**Sus scrofa PDLIM1 – PDZ and LIM domain 1 [F1SC51]**

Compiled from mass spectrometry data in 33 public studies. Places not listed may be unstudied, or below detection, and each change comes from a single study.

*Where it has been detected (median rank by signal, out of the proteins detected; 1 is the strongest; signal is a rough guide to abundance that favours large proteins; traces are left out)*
* IPEC-J2 cells (Sus scrofa with Salmonella enterica) [#61 of 2100 (1 study)]
* IPEC-J2 cells [#70 of 2000 (1 study)]
* left ventricle [#110 of 5000 (1 study)]
* pancreatic ductal organoids [#170 of 8300 (1 study)]
* right ventricle [#150 of 5000 (1 study)]
* lung upper lobe [#190 of 2900 (1 study)]
* lung lower lobe [#210 of 3200 (1 study)]
* heart [#160 of 1400 (1 study)]
* heart left ventricle [#210 of 2400 (2 studies, 160 to 250)]
* lung [#320 of 4200 (2 studies, 210 to 430)]
* longissimus dorsi muscle [#380 of 5100 (1 study)]
* heart [#300 of 2400 (1 study)]
* right atrium [#480 of 5200 (1 study)]
* pancreas [#560 of 6500 (2 studies, 410 to 720)]
* lung [#390 of 2800 (2 studies, 160 to 630)]
* left atrium [#600 of 5200 (1 study)]
* skeletal muscle [#480 of 3000 (1 study)]
* artery [#410 of 2100 (1 study)]
* blood plasma [#310 of 1000 (1 study)]
* jejunum (Sus scrofa domesticus with Porcine epidemic diarrhea virus) [#360 of 1300 (1 study)]
* liver [#670 of 3700 (2 studies, 520 to 820)]
* anterior pituitary cells [#930 of 6400 (1 study)]
* stomach pylorus [#660 of 3000 (1 study)]
* endometrium [#850 of 5100 (1 study)]
* duodenum [#740 of 3500 (1 study)]
* distal colon [#760 of 3200 (1 study)]
* ileum [#800 of 3300 (1 study)]
* airway leukocytes [#740 of 2400 (1 study)]
* jejunum [#550 of 1300 (1 study)]
* fermented sausage (Sus scrofa with Lactococcus lactis) [#680 of 1900 (1 study)]
* small intestine submucosa [#800 of 1300 (1 study)]
* jejunum [#1400 of 3500 (1 study)]
* cerebral cortex [#1800 of 4600 (1 study)]
* granulosa cells [#1700 of 3100 (1 study)]
* breast [#1400 of 2200 (1 study)]
* pituitary gland [#3900 of 6400 (1 study)]

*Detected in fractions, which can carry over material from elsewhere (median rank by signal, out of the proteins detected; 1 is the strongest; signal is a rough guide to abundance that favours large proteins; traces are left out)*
* heart, extracellular matrix [#49 of 530 (1 study)]
* seminal plasma, extracellular vesicles [#220 of 1700 (3 studies, 130 to 270)]
* artery, decellularized extracellular matrix [#460 of 2400 (1 study)]

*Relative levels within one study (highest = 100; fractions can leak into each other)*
* left ventricle 100, right ventricle 69, right atrium 21, left atrium 14

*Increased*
* jejunum of 7-day-old piglets | PEDV infection vs uninfected control | 1.7-fold (n=7)
* longissimus dorsi muscle of large-body Lijiang pigs | 6 months vs 0 months old, large-body Lijiang pigs | 2.1-fold (n=3)

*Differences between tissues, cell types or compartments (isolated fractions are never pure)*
* heart tissue biopsies of pigs | left atrium vs left ventricle | 6.9-fold lower (n=3)
* heart tissue biopsies of pigs | right atrium vs right ventricle | 3.3-fold lower (n=3)